Homo sapiens Large ribosomal subunit protein eL14 (RPL14) (entries 1 to 257 of 1288)

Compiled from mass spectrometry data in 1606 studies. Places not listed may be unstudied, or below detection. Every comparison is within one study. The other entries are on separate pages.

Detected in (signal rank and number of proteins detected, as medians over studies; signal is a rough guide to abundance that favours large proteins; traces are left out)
HEK293A cells  rank 15 of 4400 (1 study)
Flp-In T-REx 293 cells  rank 21 of 8300 (1 study)
trophectoderm-like cells  rank 71 of 8600 (1 study)
LPS141 cells  rank 64 of 6600 (1 study)
DAOY cells  rank 64 of 5900 (2 studies, 40 to 87)
iPSC-derived endothelial cells  rank 68 of 6700 (1 study)
prostate cancer organoids  rank 71 of 7100 (1 study)
OV81.2 cells  rank 72 of 7200 (1 study)
SK-MEL-2 cells  rank 69 of 6600 (1 study)
MEG-01 cells  rank 73 of 7300 (2 studies, 25 to 120)
A375R cells  rank 65 of 5600 (1 study)
BLM cells  rank 83 of 7700 (1 study)
MFM223 and MDA-MB-231 cells  rank 82 of 6900 (1 study)
cardiac microtissue  rank 58 of 3300 (1 study)
PEO1 cells  rank 86 of 6300 (1 study)
NCI-H23 cells  rank 81 of 5400 (2 studies, 71 to 91)
NCI-H660 cells  rank 110 of 9500 (1 study)
CD8+ CAR-T cells  rank 94 of 6400 (1 study)
glioma stem cells  rank 100 of 7000 (3 studies, 77 to 720)
OV231 cells  rank 100 of 7200 (1 study)
143B cells  rank 81 of 4500 (1 study)
cholangiocytes  rank 110 of 7500 (1 study)
low-grade serous ovarian carcinoma cell lines  rank 92 of 5500 (1 study)
choroid plexus organoids  rank 100 of 6300 (1 study)
SK-MEL-147 cells  rank 120 of 8000 (1 study)
lymphoma cell lines  rank 140 of 9100 (1 study)
SK-N-BE(2)-C cells  rank 100 of 4700 (1 study)
DU145 cells  rank 120 of 6200 (2 studies, 43 to 190)
rectal cancer  rank 94 of 4000 (1 study)
OVCAR-3 cells  rank 130 of 7300 (3 studies, 110 to 300)
HT-29 cells  rank 130 of 7100 (6 studies, 76 to 840)
intermediate monocytes  rank 98 of 4100 (1 study)
LS180 cells  rank 160 of 11000 (1 study)
skin organoid epidermis  rank 130 of 7100 (1 study)
pelvis bone marrow  rank 120 of 5500 (1 study)
MV4-11 cells  rank 120 of 6300 (6 studies, 82 to 550)
iPSC-derived astrocytes  rank 130 of 6800 (4 studies, 100 to 1100)
EGI-1 cells  rank 120 of 5800 (1 study)
LX-2 cells  rank 140 of 7300 (2 studies, 84 to 200)
MDA-MB-415 cells  rank 110 of 4000 (1 study)
Flp-In 293 cells  rank 150 of 7700 (1 study)
QBI-293 cells  rank 140 of 7000 (1 study)
HT-1080 cells  rank 120 of 5000 (5 studies, 42 to 680)
Merkel cell carcinoma xenograft tumor (Homo sapiens with Mus musculus)  rank 180 of 11000 (1 study)
HMEC-1 cells  rank 100 of 3300 (1 study)
JHOC-5 cells  rank 150 of 6900 (2 studies, 73 to 220)
Ramos cells  rank 120 of 4500 (5 studies, 81 to 440)
SW480 cells  rank 150 of 6500 (9 studies, middle half 110 to 280)
RCC4 cells  rank 150 of 6300 (1 study)
liver metastasis  rank 160 of 7000 (1 study)
H441 cells  rank 160 of 7600 (3 studies, 140 to 1400)
limbal epithelial stem cells  rank 120 of 4100 (1 study)
skin dermal-epidermal junction  rank 57 of 920 (1 study)
AC16 cells  rank 150 of 6500 (2 studies, 140 to 160)
SK-MEL-28 cells  rank 160 of 7000 (2 studies, 140 to 170)
NCI-H2030 cells  rank 150 of 5600 (2 studies, 100 to 190)
MelJuSo cells  rank 140 of 5000 (2 studies)
blood outgrowth endothelial cells  rank 180 of 8300 (1 study)
telencephalic organoids  rank 150 of 5900 (1 study)
ES-2 cells  rank 140 of 4800 (1 study)
HMy2.C1R cells  rank 180 of 7700 (1 study)
SCC61 cells  rank 120 of 3300 (1 study)
H1299 cells  rank 170 of 7300 (3 studies, 160 to 280)
skull bone marrow  rank 140 of 4300 (1 study)
kidney endothelial cells  rank 190 of 8500 (1 study)
IMR-90 cells  rank 180 of 7500 (1 study)
AMO-1 cells  rank 130 of 3900 (2 studies, 120 to 150)
hCMEC/D3 cells  rank 160 of 5500 (2 studies, 130 to 190)
SK-HEP-1 cells  rank 130 of 3600 (1 study)
metastatic pancreatic ductal adenocarcinoma tumor  rank 180 of 7000 (1 study)
SEM cells  rank 200 of 8100 (1 study)
RD cells  rank 190 of 7700 (2 studies, 150 to 230)
induced hepatocytes  rank 170 of 5900 (1 study)
MD55A3 cells  rank 200 of 7700 (1 study)
brain organoids (Homo sapiens with Oropouche virus)  rank 160 of 5200 (1 study)
embryonic stem cells  rank 190 of 7100 (6 studies, 130 to 570)
lung endothelial cells  rank 210 of 8500 (1 study)
brain endothelial cells  rank 210 of 8500 (1 study)
articular chondrocytes  rank 140 of 4000 (2 studies, 130 to 160)
A549-ACE2 cells (Homo sapiens with Severe acute respiratory syndrome-related coronavirus)  rank 170 of 5700 (1 study)
SQ20B cells  rank 130 of 3200 (1 study)
microglia  rank 200 of 7200 (1 study)
SCC-25 cells  rank 130 of 3300 (1 study)
Ishikawa cells  rank 170 of 5400 (2 studies, 150 to 190)
LP-1 cells  rank 210 of 8100 (1 study)
induced pluripotent stem cells  rank 200 of 7000 (20 studies, middle half 100 to 480)
neural progenitor cells  rank 200 of 6500 (4 studies, 190 to 450)
double-positive cells  rank 180 of 5800 (1 study)
mobilized peripheral blood CD34+ cells  rank 220 of 8300 (1 study)
VL-17A cells  rank 190 of 6100 (1 study)
HEK293 Flp-In cells  rank 230 of 8400 (1 study)
intrahepatic cholangiocarcinoma cell lines  rank 130 of 2700 (1 study)
iPSC-derived cardiomyocyte differentiation culture  rank 160 of 4400 (1 study)
JSQ-3 cells  rank 140 of 3300 (1 study)
HAP1 cells  rank 210 of 7000 (12 studies, middle half 130 to 470)
hESC-derived organoids  rank 210 of 7200 (1 study)
iPSC-derived midbrain progenitor cells  rank 200 of 6700 (1 study)
cardiac organoids  rank 180 of 5200 (2 studies, 130 to 230)
liver endothelial cells  rank 240 of 8400 (1 study)
SK-N-BE(2) cells  rank 210 of 6600 (2 studies, 80 to 340)
NIH:OVCAR-3 cells  rank 180 of 4900 (1 study)
A375 cells  rank 190 of 5500 (15 studies, middle half 98 to 280)
AGS cells  rank 190 of 5300 (3 studies, 180 to 210)
1321N1 cells  rank 280 of 11000 (1 study)
MOLM-13 cells  rank 180 of 4800 (4 studies, 47 to 550)
KM12C cells  rank 220 of 6800 (1 study)
pericytes  rank 220 of 6500 (1 study)
T24 cells  rank 180 of 4400 (4 studies, 39 to 900)
KM12SM cells  rank 220 of 6700 (1 study)
neurons  rank 200 of 5800 (1 study)
H292 cells  rank 110 of 1700 (1 study)
induced neurons  rank 210 of 5900 (5 studies, 40 to 1900)
CHME3 cells  rank 170 of 3800 (1 study)
dermal fibroblasts  rank 200 of 5300 (10 studies, middle half 170 to 290)
A2780 cells  rank 210 of 6100 (4 studies, 160 to 860)
OPM-2 cells  rank 250 of 8100 (1 study)
iPSC-derived neurons  rank 230 of 6800 (6 studies, 160 to 550)
IGROV1 cells  rank 200 of 5200 (1 study)
luminal progenitor cells  rank 210 of 5800 (1 study)
iPSC-derived dopaminergic neurons  rank 260 of 8800 (1 study)
HUVEC  rank 220 of 6300 (6 studies, 59 to 570)
Huh7 cells (Homo sapiens with Zika virus)  rank 120 of 1800 (1 study)
HFE145 cells  rank 140 of 2400 (1 study)
CD4+ T cells  rank 210 of 5200 (4 studies, 120 to 570)
LS1034 cells  rank 250 of 7900 (1 study)
jejunal enteroids  rank 240 of 6700 (1 study)
T-REx-293 cells  rank 240 of 7100 (2 studies, 150 to 340)
OCI-AML3 cells  rank 190 of 4300 (3 studies, 120 to 520)
liver sinusoidal endothelial cells  rank 240 of 6800 (1 study)
HSC-6 cells  rank 170 of 3200 (1 study)
SNU-387 cells  rank 230 of 6300 (2 studies, 150 to 320)
MUTZ-3 cells  rank 190 of 4200 (1 study)
cultured adipocytes  rank 230 of 6000 (1 study)
patient-derived tumoroids  rank 240 of 6600 (1 study)
hepatic stellate cells  rank 240 of 6400 (1 study)
colon cancer cells  rank 230 of 6100 (1 study)
HUVEC-CS cells  rank 230 of 5900 (1 study)
C1R cells  rank 140 of 2200 (1 study)
dentate gyrus  rank 210 of 4900 (1 study)
pelvis  rank 230 of 5400 (1 study)
CuFi-5 cells  rank 190 of 3700 (1 study)
neuroepithelial stem cells  rank 180 of 3200 (1 study)
Huh7 cells (Homo sapiens with Dengue virus)  rank 130 of 1800 (1 study)
lung adenocarcinoma cells  rank 240 of 5600 (3 studies, 220 to 240)
leukemic stem/progenitor cells  rank 280 of 7800 (1 study)
exocrine pancreas  rank 240 of 5800 (2 studies, 230 to 250)
iPSC-derived cardiomyocytes  rank 220 of 4600 (8 studies, middle half 180 to 610)
HFF-1 cells  rank 220 of 4700 (4 studies, 47 to 330)
umbilical vein endothelial cells  rank 210 of 4100 (6 studies, 110 to 940)
SK-MEL-239 cells  rank 220 of 4700 (1 study)
MCF10A cells  rank 190 of 3400 (11 studies, middle half 130 to 320)
THP-1 cells (Homo sapiens with Semliki Forest virus)  rank 230 of 4900 (1 study)
cultured cancer cells  rank 300 of 8300 (1 study)
urothelial cells  rank 290 of 7500 (1 study)
B-ALL cells  rank 140 of 1800 (1 study)
NUGC-4 cells  rank 160 of 2300 (1 study)
germinal vesicle oocytes  rank 260 of 6000 (1 study)
teratoma  rank 200 of 3400 (1 study)
RPE1 cells  rank 180 of 3000 (6 studies, 120 to 380)
medulloblastoma tumor  rank 310 of 8300 (1 study)
pancreas  rank 200 of 3600 (6 studies, 160 to 760)
H460 cells  rank 240 of 4800 (2 studies, 230 to 250)
Burkitt lymphoma tumor  rank 240 of 4900 (1 study)
Huh7 cells  rank 280 of 6500 (14 studies, middle half 120 to 420)
OVSAHO cells  rank 240 of 5000 (1 study)
Huh7 cells (Homo sapiens with Poliovirus)  rank 150 of 1800 (1 study)
esophageal epithelium  rank 170 of 2500 (1 study)
urothelial cells (Homo sapiens with BK polyomavirus)  rank 300 of 7500 (1 study)
cardiac endothelial cells  rank 320 of 8400 (1 study)
OCI cells  rank 190 of 2900 (1 study)
myotubes  rank 180 of 2500 (3 studies, 110 to 460)
bone marrow  rank 220 of 3800 (2 studies, 190 to 250)
HepG2 cells  rank 270 of 5700 (22 studies, middle half 150 to 440)
HEK293T cells (Homo sapiens with Human immunodeficiency virus 2)  rank 100 of 820 (1 study)
BE(2)-C cells  rank 260 of 5400 (2 studies, 65 to 460)
COR-L24 cells  rank 330 of 8500 (1 study)
HEK293 cells  rank 260 of 5400 (53 studies, middle half 120 to 400)
iPSC-derived podocytes  rank 210 of 3400 (1 study)
Huh7 xenograft tumor (Homo sapiens with Mus musculus)  rank 240 of 4400 (1 study)
HEK293T cells (Homo sapiens with Human immunodeficiency virus 1)  rank 100 of 800 (1 study)
NT2-D1 cells  rank 250 of 4800 (1 study)
SW620 cells  rank 260 of 5000 (6 studies, 110 to 1100)
NCH82 cells  rank 180 of 2600 (1 study)
SD-1 cells  rank 270 of 5700 (1 study)
HCC1937 cells  rank 230 of 4100 (1 study)
renal proximal tubular epithelial cells  rank 310 of 7500 (1 study)
AML cells  rank 280 of 5800 (4 studies, 170 to 820)
KGN cells  rank 230 of 4100 (3 studies, 160 to 510)
MKN45 cells  rank 180 of 2400 (1 study)
pluripotent stem cells  rank 280 of 5600 (1 study)
U-87 MG cells  rank 260 of 5200 (4 studies, 110 to 610)
iPSC-derived cardiac cells  rank 300 of 6800 (1 study)
renal proximal tubular epithelial cells (Homo sapiens with BK polyomavirus)  rank 320 of 7500 (1 study)
BT40 cells  rank 250 of 4600 (1 study)
skin tumor  rank 220 of 3500 (2 studies, 210 to 230)
intestinal organoid monolayers (Homo sapiens with microbial community)  rank 300 of 6300 (1 study)
NCI-H1975 cells  rank 280 of 5500 (2 studies, 140 to 410)
imBMEP-A cells  rank 220 of 3500 (1 study)
placenta barrier model  rank 320 of 7000 (1 study)
alveolar type 2 epithelial cells  rank 190 of 2600 (1 study)
HEK293T cells  rank 270 of 5200 (47 studies, middle half 140 to 460)
oral squamous cell carcinoma  rank 260 of 4600 (1 study)
epithelial cells  rank 200 of 2900 (1 study)
MDA-MB-435 cells  rank 170 of 2000 (1 study)
K562 cells  rank 290 of 5900 (23 studies, middle half 94 to 840)
SUP-T1 cells  rank 200 of 2700 (2 studies, 150 to 240)
BJ-5ta cells  rank 310 of 6400 (1 study)
OECM-1 cells  rank 310 of 6700 (1 study)
iPSC-derived astrocytes (Homo sapiens with JC polyomavirus)  rank 340 of 7600 (1 study)
A549 cells  rank 310 of 6200 (33 studies, middle half 200 to 620)
Calu-3 cells  rank 340 of 7400 (2 studies, 150 to 530)
Jurkat cells  rank 300 of 5600 (19 studies, middle half 180 to 590)
MOLT-16 cells  rank 230 of 3400 (1 study)
A1847 cells  rank 260 of 4400 (1 study)
hematopoietic stem cells  rank 240 of 3500 (1 study)
Calu-3 cells (Homo sapiens with Severe acute respiratory syndrome coronavirus 2)  rank 350 of 7400 (4 studies, 150 to 1800)
head and neck squamous cell carcinoma tumor  rank 390 of 9200 (1 study)
endothelial colony forming cells  rank 370 of 8300 (1 study)
HL-60 cells  rank 280 of 4600 (6 studies, 28 to 1100)
VCaP cells  rank 320 of 6300 (2 studies, 64 to 580)
KYSE-270 cells  rank 370 of 8300 (1 study)
hTERT RPE-1 cells  rank 340 of 7100 (3 studies, 260 to 980)
THP-1 cells  rank 270 of 4400 (20 studies, middle half 110 to 490)
TT cells  rank 370 of 8100 (1 study)
neural stem cells  rank 380 of 8400 (2 studies, 120 to 640)
stratum corneum  rank 250 of 3500 (1 study)
colon organoids  rank 300 of 5400 (2 studies, 260 to 340)
LUHMES cells  rank 280 of 4700 (2 studies, 67 to 500)
adrenal gland  rank 330 of 6300 (3 studies, 140 to 420)
LGG275 astrocytoma cells  rank 310 of 5300 (1 study)
H1944 cells  rank 220 of 2700 (1 study)
H9 embryonic stem cells  rank 290 of 4600 (1 study)
SK-N-BE(2) cells (Homo sapiens with Human alphaherpesvirus 3)  rank 320 of 5600 (1 study)
tumor  rank 340 of 6200 (1 study)
aortic endothelial cells  rank 340 of 6100 (2 studies, 270 to 400)
patient-derived glioblastoma cells  rank 280 of 4100 (1 study)
SUM159PT cells  rank 320 of 5600 (6 studies, 85 to 1000)
fibroblasts (Homo sapiens with human cytomegalovirus)  rank 350 of 6600 (1 study)
epidermis of skin equivalent  rank 260 of 3700 (1 study)
293T cells  rank 320 of 5400 (2 studies, 240 to 400)
SH-SY5Y cells  rank 370 of 7100 (16 studies, middle half 250 to 710)
HMC3 cells  rank 400 of 8100 (2 studies, 160 to 630)
JeKo-1 cells  rank 330 of 5500 (1 study)
H4 cells  rank 320 of 5100 (1 study)
melanoma  rank 380 of 7300 (3 studies, 300 to 630)
pericytes (Homo sapiens with Human immunodeficiency virus 1 with Severe acute respiratory syndrome coronavirus 2)  rank 360 of 6500 (1 study)
PC-3 and PC-3M cells  rank 230 of 2600 (1 study)
testicular peritubular cells  rank 230 of 2600 (2 studies, 110 to 340)
RH36 cells  rank 290 of 4300 (1 study)
lung microvascular endothelial cells  rank 300 of 4600 (1 study)
293T cells (Homo sapiens with Severe acute respiratory syndrome coronavirus 2)  rank 390 of 7600 (1 study)
diffuse intrinsic pontine glioma cells  rank 230 of 2600 (1 study)
SKOV3-IP1 cells  rank 360 of 6300 (1 study)
CaOV3 cells  rank 320 of 5000 (1 study)
articular cartilage  rank 280 of 3800 (2 studies, 230 to 330)
PC-3 cells  rank 350 of 5800 (10 studies, middle half 310 to 410)
SU.86.86 cells  rank 400 of 7900 (1 study)